Title: Trypanosoma cruzi Tc00.1047053507649.80 Nucleolar RNA-binding protein, putative [Q4DHV9]

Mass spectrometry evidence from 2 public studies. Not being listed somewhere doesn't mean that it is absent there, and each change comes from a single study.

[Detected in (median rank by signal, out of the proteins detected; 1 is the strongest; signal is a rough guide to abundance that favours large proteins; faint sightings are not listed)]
epimastigotes  #180 of 7500 (1 study)
amastigotes  #170 of 4700 (1 study)
trypomastigotes  #200 of 3400 (1 study)
cultured cells  #720 of 1900 (1 study)